Title: Drosophila melanogaster Dmel\CG15894 (Uncharacterized protein, isoform B) [A8JUZ7]

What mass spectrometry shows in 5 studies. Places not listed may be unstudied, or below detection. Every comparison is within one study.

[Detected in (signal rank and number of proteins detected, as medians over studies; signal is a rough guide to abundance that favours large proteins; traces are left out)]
  head — #1300 of 5300 (3 studies, 950 to 1400)

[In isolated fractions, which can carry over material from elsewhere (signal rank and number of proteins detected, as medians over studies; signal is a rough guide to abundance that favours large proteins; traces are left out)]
  brain, mitochondria — #500 of 2000 (1 study)

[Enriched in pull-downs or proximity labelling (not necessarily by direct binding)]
  anti-BRP immunoprecipitation vs IgG control [immunoprecipitates from synaptosome preparations of adult Drosophila melanogaster heads]: 33-fold (n=4)